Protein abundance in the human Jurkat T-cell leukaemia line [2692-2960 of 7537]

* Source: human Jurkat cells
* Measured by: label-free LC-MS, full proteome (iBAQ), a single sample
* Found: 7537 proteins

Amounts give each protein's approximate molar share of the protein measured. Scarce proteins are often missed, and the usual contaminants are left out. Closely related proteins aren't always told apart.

* RRP12, RRP12-like protein; 38 ppm
* LARP7, La-related protein 7; 38 ppm
* EXOC4, Exocyst complex component 4; 38 ppm
* SFXN3, Sideroflexin-3; 38 ppm
* C5orf22, UPF0489 protein C5orf22; 38 ppm
* ZCCHC8, Zinc finger CCHC domain-containing protein 8; 38 ppm
* LARS2, Leucine--tRNA ligase, mitochondrial; 38 ppm
* NACC1, Nucleus accumbens-associated protein 1; 38 ppm
* MRPL33, Large ribosomal subunit protein bL33m; 38 ppm
* ACYP2, Acylphosphatase-2; 38 ppm
* SEC23IP, SEC23-interacting protein; 38 ppm
* PTDSS1, Phosphatidylserine synthase 1; 38 ppm
* REPS1, RalBP1-associated Eps domain-containing protein 1; 38 ppm
* MMTAG2, Multiple myeloma tumor-associated protein 2; 38 ppm
* NRM, Nurim; 38 ppm
* C2CD5, C2 domain-containing protein 5; 38 ppm
* MORF4L2, Mortality factor 4-like protein 2; 38 ppm
* CORO1B, Coronin-1B; 38 ppm
* DUSP3, Dual specificity protein phosphatase 3; 38 ppm
* DMAP1, DNA methyltransferase 1-associated protein 1; 38 ppm
* LUC7L, Putative RNA-binding protein Luc7-like 1; 38 ppm
* SUN2, SUN domain-containing protein 2; 38 ppm
* ZC3H14, Zinc finger CCCH domain-containing protein 14; 37 ppm
* PFKFB2, 6-phosphofructo-2-kinase/fructose-2,6-bisphosphatase 2; 37 ppm
* FOXK2, Forkhead box protein K2; 37 ppm
* RAF1, RAF proto-oncogene serine/threonine-protein kinase; 37 ppm
* PLRG1, Pleiotropic regulator 1; 37 ppm
* PDPR, Pyruvate dehydrogenase phosphatase regulatory subunit, mitochondrial; 37 ppm
* CLASP1, CLIP-associating protein 1; 37 ppm
* RANBP3, Ran-binding protein 3; 37 ppm
* RBM42, RNA-binding protein 42; 37 ppm
* UGDH, UDP-glucose 6-dehydrogenase; 37 ppm
* CHAMP1, Chromosome alignment-maintaining phosphoprotein 1; 37 ppm
* EML2, Echinoderm microtubule-associated protein-like 2; 37 ppm
* PTK7, Inactive tyrosine-protein kinase 7; 37 ppm
* LRRC40, Leucine-rich repeat-containing protein 40; 37 ppm
* TUBB4A, Tubulin beta-4A chain; 37 ppm
* ZNF598, E3 ubiquitin-protein ligase ZNF598; 37 ppm
* EFL1, Elongation factor-like GTPase 1; 37 ppm
* UBE2A, Ubiquitin-conjugating enzyme E2 A; 37 ppm
* SYNGR1, Synaptogyrin-1; 37 ppm
* IGLL1, Immunoglobulin lambda-like polypeptide 1; 37 ppm
* PPWD1, Peptidylprolyl isomerase domain and WD repeat-containing protein 1; 37 ppm
* GALE, UDP-glucose 4-epimerase; 37 ppm
* WASL, Actin nucleation-promoting factor WASL; 37 ppm
* TEX264, Testis-expressed protein 264; 37 ppm
* PRKD2, Serine/threonine-protein kinase D2; 37 ppm
* GINS2, DNA replication complex GINS protein PSF2; 37 ppm
* AAK1, AP2-associated protein kinase 1; 37 ppm
* PDXK, Pyridoxal kinase; 37 ppm
* NDE1, Nuclear distribution protein nudE homolog 1; 37 ppm
* CD84, SLAM family member 5; 37 ppm
* FUNDC2, FUN14 domain-containing protein 2; 37 ppm
* PPP1R10, Serine/threonine-protein phosphatase 1 regulatory subunit 10; 37 ppm
* TFIP11, Tuftelin-interacting protein 11; 37 ppm
* PAPOLA, Poly(A) polymerase alpha; 37 ppm
* COMMD6, COMM domain-containing protein 6; 37 ppm
* GCA, Grancalcin; 37 ppm
* MAP7D1, MAP7 domain-containing protein 1; 37 ppm
* BNIP1, Vesicle transport protein SEC20; 37 ppm
* NAA30, N-alpha-acetyltransferase 30; 37 ppm
* UQCRB, Cytochrome b-c1 complex subunit 7; 36 ppm
* FAM168A, Protein FAM168A; 36 ppm
* CRYL1, Lambda-crystallin homolog; 36 ppm
* TBL3, Transducin beta-like protein 3; 36 ppm
* OGFR, Opioid growth factor receptor; 36 ppm
* TBRG4, FAST kinase domain-containing protein 4; 36 ppm
* ARHGEF7, Rho guanine nucleotide exchange factor 7; 36 ppm
* UBR5, E3 ubiquitin-protein ligase UBR5; 36 ppm
* NDUFB9, NADH dehydrogenase [ubiquinone] 1 beta subcomplex subunit 9; 36 ppm
* IKBKB, Inhibitor of nuclear factor kappa-B kinase subunit beta; 36 ppm
* ACTR1B, Beta-centractin; 36 ppm
* LAT, Linker for activation of T-cells family member 1; 36 ppm
* CDC23, Cell division cycle protein 23 homolog; 36 ppm
* ISCU, Iron-sulfur cluster assembly enzyme ISCU; 36 ppm
* ACIN1, Apoptotic chromatin condensation inducer in the nucleus; 36 ppm
* RRBP1, Ribosome-binding protein 1; 36 ppm
* MPZL1, Myelin protein zero-like protein 1; 36 ppm
* BYSL, Bystin; 36 ppm
* MRPS2, Small ribosomal subunit protein uS2m; 36 ppm
* SFT2D3, Vesicle transport protein SFT2C; 36 ppm
* DTD1, D-aminoacyl-tRNA deacylase 1; 36 ppm
* ARHGEF18, Rho guanine nucleotide exchange factor 18; 36 ppm
* ARL6, ADP-ribosylation factor-like protein 6; 36 ppm
* MRPS6, Small ribosomal subunit protein bS6m; 36 ppm
* RMI2, RecQ-mediated genome instability protein 2; 36 ppm
* SEC63, Translocation protein SEC63 homolog; 36 ppm
* RPAIN, RPA-interacting protein; 36 ppm
* SCAMP1, Secretory carrier-associated membrane protein 1; 36 ppm
* TTC5, Tetratricopeptide repeat protein 5; 36 ppm
* CHEK1, Serine/threonine-protein kinase Chk1; 36 ppm
* GMEB1, Glucocorticoid modulatory element-binding protein 1; 36 ppm
* CSTF3, Cleavage stimulation factor subunit 3; 36 ppm
* AVL9, Late secretory pathway protein AVL9 homolog; 36 ppm
* RBBP9, Serine hydrolase RBBP9; 36 ppm
* POP4, Ribonuclease P protein subunit p29; 36 ppm
* ANKFY1, Rabankyrin-5; 36 ppm
* WDR82, WD repeat-containing protein 82; 36 ppm
* CEP44, Centrosomal protein of 44 kDa; 35 ppm
* CNOT10, CCR4-NOT transcription complex subunit 10; 35 ppm
* TRIM65, E3 ubiquitin-protein ligase TRIM65; 35 ppm
* PAIP1, Polyadenylate-binding protein-interacting protein 1; 35 ppm
* MRPS7, Small ribosomal subunit protein uS7m; 35 ppm
* NAA25, N-alpha-acetyltransferase 25, NatB auxiliary subunit; 35 ppm
* MED17, Mediator of RNA polymerase II transcription subunit 17; 35 ppm
* HLA-C, HLA class I histocompatibility antigen, C alpha chain; 35 ppm
* EHD4, EH domain-containing protein 4; 35 ppm
* SRSF9, Serine/arginine-rich splicing factor 9; 35 ppm
* OSBPL11, Oxysterol-binding protein-related protein 11; 35 ppm
* TMED7/TICAM2, Transmembrane emp24 domain-containing protein 7; 35 ppm
* MNAT1, CDK-activating kinase assembly factor MAT1; 35 ppm
* SPAG9, C-Jun-amino-terminal kinase-interacting protein 4; 35 ppm
* OCIAD1, OCIA domain-containing protein 1; 35 ppm
* TLK2, Serine/threonine-protein kinase tousled-like 2; 35 ppm
* TMIGD2, Transmembrane and immunoglobulin domain-containing protein 2; 35 ppm
* FBP1, Fructose-1,6-bisphosphatase 1; 35 ppm
* STUB1, E3 ubiquitin-protein ligase CHIP; 35 ppm
* GTF3C3, General transcription factor 3C polypeptide 3; 35 ppm
* ERI3, ERI1 exoribonuclease 3; 35 ppm
* AK6, Adenylate kinase isoenzyme 6; 35 ppm
* KATNA1, Katanin p60 ATPase-containing subunit A1; 35 ppm
* MRPL1, Large ribosomal subunit protein uL1m; 35 ppm
* NUDT16L1, Tudor-interacting repair regulator protein; 35 ppm
* CASP2, Caspase-2; 35 ppm
* OSBPL9, Oxysterol-binding protein-related protein 9; 35 ppm
* SETD3, Actin-histidine N-methyltransferase; 35 ppm
* CSNK1E, Casein kinase I isoform epsilon; 35 ppm
* TRMT1L, tRNA (guanine(27)-N(2))-dimethyltransferase; 35 ppm
* ALKBH5, RNA demethylase ALKBH5; 35 ppm
* GLTP, Glycolipid transfer protein; 35 ppm
* GTF3C4, General transcription factor 3C polypeptide 4; 35 ppm
* CUX1, Homeobox protein cut-like 1; 35 ppm
* TOMM22, Mitochondrial import receptor subunit TOM22 homolog; 35 ppm
* L2HGDH, L-2-hydroxyglutarate dehydrogenase, mitochondrial; 35 ppm
* AAMP, Angio-associated migratory cell protein; 35 ppm
* SAFB2, Scaffold attachment factor B2; 35 ppm
* PPAN, Suppressor of SWI4 1 homolog; 35 ppm
* PDPK1/PDPK2P, 3-phosphoinositide-dependent protein kinase 1; 35 ppm
* PRRC2A, Protein PRRC2A; 35 ppm
* PHKB, Phosphorylase b kinase regulatory subunit beta; 35 ppm
* GDAP1, Ganglioside-induced differentiation-associated protein 1; 35 ppm
* RAB3D, Ras-related protein Rab-3D; 34 ppm
* DOCK6, Dedicator of cytokinesis protein 6; 34 ppm
* GBF1, Golgi-specific brefeldin A-resistance guanine nucleotide exchange factor 1; 34 ppm
* DPP7, Dipeptidyl peptidase 2; 34 ppm
* RDX, Radixin; 34 ppm
* MRPL23, Large ribosomal subunit protein uL23m; 34 ppm
* TBC1D10A, TBC1 domain family member 10A; 34 ppm
* SHOC2, Leucine-rich repeat protein SHOC-2; 34 ppm
* SPIN1, Spindlin-1; 34 ppm
* GINS4, DNA replication complex GINS protein SLD5; 34 ppm
* MTX1, Metaxin-1; 34 ppm
* RABGAP1, Rab GTPase-activating protein 1; 34 ppm
* AGK, Acylglycerol kinase, mitochondrial; 34 ppm
* WASHC5, WASH complex subunit 5; 34 ppm
* MYO9B, Unconventional myosin-IXb; 34 ppm
* CFAP298, Cilia- and flagella-associated protein 298; 34 ppm
* ARFGAP1, ADP-ribosylation factor GTPase-activating protein 1; 34 ppm
* RFT1, Man(5)GlcNAc(2)-PP-dolichol translocation protein RFT1; 34 ppm
* LARP4, La-related protein 4; 34 ppm
* GRK3, G protein-coupled receptor kinase 3; 34 ppm
* TXLNG, Gamma-taxilin; 34 ppm
* BUD23, 18S rRNA (guanine-N(7))-methyltransferase; 34 ppm
* RNASET2, Ribonuclease T2; 34 ppm
* GBE1, 1,4-alpha-glucan-branching enzyme; 34 ppm
* ZFP36L2, mRNA decay activator protein ZFP36L2; 34 ppm
* LRRFIP2, Leucine-rich repeat flightless-interacting protein 2; 34 ppm
* TRAPPC6B, Trafficking protein particle complex subunit 6B; 34 ppm
* IL16, Pro-interleukin-16; 34 ppm
* DNASE2, Deoxyribonuclease-2-alpha; 34 ppm
* HAUS1, HAUS augmin-like complex subunit 1; 34 ppm
* EXOC3, Exocyst complex component 3; 34 ppm
* NFYB, Nuclear transcription factor Y subunit beta; 34 ppm
* CHMP7, Charged multivesicular body protein 7; 34 ppm
* MVK, Mevalonate kinase; 34 ppm
* PEX14, Peroxisomal membrane protein PEX14; 34 ppm
* FAF2, FAS-associated factor 2; 34 ppm
* DNAJC13, DnaJ homolog subfamily C member 13; 34 ppm
* ABCF3, ATP-binding cassette sub-family F member 3; 34 ppm
* CTSG, Cathepsin G; 34 ppm
* VPS11, Vacuolar protein sorting-associated protein 11 homolog; 34 ppm
* VARS2, Valine--tRNA ligase, mitochondrial; 34 ppm
* DENND10, DENN domain-containing protein 10; 34 ppm
* DNAJB2, DnaJ homolog subfamily B member 2; 34 ppm
* SDE2, Splicing regulator SDE2; 34 ppm
* PRKCD, Protein kinase C delta type; 34 ppm
* POP1, Ribonucleases P/MRP protein subunit POP1; 34 ppm
* HPCAL1, Hippocalcin-like protein 1; 33 ppm
* MAP2K6, Dual specificity mitogen-activated protein kinase kinase 6; 33 ppm
* GCLM, Glutamate--cysteine ligase regulatory subunit; 33 ppm
* CRYBG1, Beta/gamma crystallin domain-containing protein 1; 33 ppm
* PELI2, E3 ubiquitin-protein ligase pellino homolog 2; 33 ppm
* GEMIN5, Gem-associated protein 5; 33 ppm
* KDSR, 3-ketodihydrosphingosine reductase; 33 ppm
* CD2, T-cell surface antigen CD2; 33 ppm
* NDUFS5, NADH dehydrogenase [ubiquinone] iron-sulfur protein 5; 33 ppm
* RNF7, RING-box protein 2; 33 ppm
* TXLNA, Alpha-taxilin; 33 ppm
* ZC3H18, Zinc finger CCCH domain-containing protein 18; 33 ppm
* EXOC8, Exocyst complex component 8; 33 ppm
* PEPD, Xaa-Pro dipeptidase; 33 ppm
* WDR54, WD repeat-containing protein 54; 33 ppm
* ARID3A, AT-rich interactive domain-containing protein 3A; 33 ppm
* TMUB1, Transmembrane and ubiquitin-like domain-containing protein 1; 33 ppm
* RIOX1, Ribosomal oxygenase 1; 33 ppm
* CBFA2T3, Protein CBFA2T3; 33 ppm
* NBAS, NBAS subunit of NRZ tethering complex; 33 ppm
* DIS3, Exosome complex exonuclease RRP44; 33 ppm
* HMG20B, SWI/SNF-related matrix-associated actin-dependent regulator of chromatin subfamily E member 1-related; 33 ppm
* NQO2, Ribosyldihydronicotinamide dehydrogenase [quinone]; 33 ppm
* NIFK, MKI67 FHA domain-interacting nucleolar phosphoprotein; 33 ppm
* SMARCE1, SWI/SNF-related matrix-associated actin-dependent regulator of chromatin subfamily E member 1; 33 ppm
* STX17, Syntaxin-17; 33 ppm
* VTI1B, Vesicle transport through interaction with t-SNAREs homolog 1B; 33 ppm
* NUSAP1, Nucleolar and spindle-associated protein 1; 33 ppm
* EIF2D, Eukaryotic translation initiation factor 2D; 33 ppm
* NUDT11/NUDT10, Diphosphoinositol polyphosphate phosphohydrolase 3-beta; 33 ppm
* USP11, Ubiquitin carboxyl-terminal hydrolase 11; 33 ppm
* GIGYF2, GRB10-interacting GYF protein 2; 33 ppm
* H6PD, GDH/6PGL endoplasmic bifunctional protein; 33 ppm
* MRPL2, Large ribosomal subunit protein uL2m; 33 ppm
* SSBP2, Single-stranded DNA-binding protein 2; 33 ppm
* COG7, Conserved oligomeric Golgi complex subunit 7; 32 ppm
* SURF6, Surfeit locus protein 6; 32 ppm
* ACBD6, Acyl-CoA-binding domain-containing protein 6; 32 ppm
* GAK, Cyclin-G-associated kinase; 32 ppm
* PHF23, PHD finger protein 23; 32 ppm
* DKC1, H/ACA ribonucleoprotein complex subunit DKC1; 32 ppm
* PSME3IP1, PSME3-interacting protein; 32 ppm
* PER2, Period circadian protein homolog 2; 32 ppm
* PCLAF, PCNA-associated factor; 32 ppm
* COX19, Cytochrome c oxidase assembly protein COX19; 32 ppm
* TELO2, Telomere length regulation protein TEL2 homolog; 32 ppm
* TSPYL5, Testis-specific Y-encoded-like protein 5; 32 ppm
* ATP13A1, Endoplasmic reticulum transmembrane helix translocase; 32 ppm
* PHAX, Phosphorylated adapter RNA export protein; 32 ppm
* ANO6, Anoctamin-6; 32 ppm
* UNC119, Protein unc-119 homolog A; 32 ppm
* MEPCE, 7SK snRNA methylphosphate capping enzyme; 32 ppm
* MRPL57, Large ribosomal subunit protein mL63; 32 ppm
* SELENOS, Selenoprotein S; 32 ppm
* MMUT, Methylmalonyl-CoA mutase, mitochondrial; 32 ppm
* KLC4, Kinesin light chain 4; 32 ppm
* PCYOX1, Prenylcysteine oxidase 1; 32 ppm
* CCDC92, Coiled-coil domain-containing protein 92; 32 ppm
* VWA8, von Willebrand factor A domain-containing protein 8; 32 ppm
* PPIP5K2, Inositol hexakisphosphate and diphosphoinositol-pentakisphosphate kinase 2; 32 ppm
* KTI12, Protein KTI12 homolog; 32 ppm
* DOCK10, Dedicator of cytokinesis protein 10; 32 ppm
* PPM1B, Protein phosphatase 1B; 32 ppm
* RBM27, RNA-binding protein 27; 31 ppm
* ARHGAP17, Rho GTPase-activating protein 17; 31 ppm
* MRPS18A, Large ribosomal subunit protein mL66; 31 ppm
* MEMO1, Protein MEMO1; 31 ppm
* ERAL1, GTPase Era, mitochondrial; 31 ppm
* MRFAP1, MORF4 family-associated protein 1; 31 ppm
* VAC14, Protein VAC14 homolog; 31 ppm
* WDR18, WD repeat-containing protein 18; 31 ppm
* STING1, Stimulator of interferon genes protein; 31 ppm
* NRDC, Nardilysin; 31 ppm
* NUBP1, Cytosolic Fe-S cluster assembly factor NUBP1; 31 ppm
* COA4, Cytochrome c oxidase assembly factor 4 homolog, mitochondrial; 31 ppm
* VRK3, Serine/threonine-protein kinase VRK3; 31 ppm
* NUP88, Nuclear pore complex protein Nup88; 31 ppm
* HDAC3, Histone deacetylase 3; 31 ppm
* SLC25A24, Mitochondrial adenyl nucleotide antiporter SLC25A24; 31 ppm
* ACSF2, Medium-chain acyl-CoA ligase ACSF2, mitochondrial; 31 ppm
* XAB2, Pre-mRNA-splicing factor SYF1; 31 ppm
* UBAC2, Ubiquitin-associated domain-containing protein 2; 31 ppm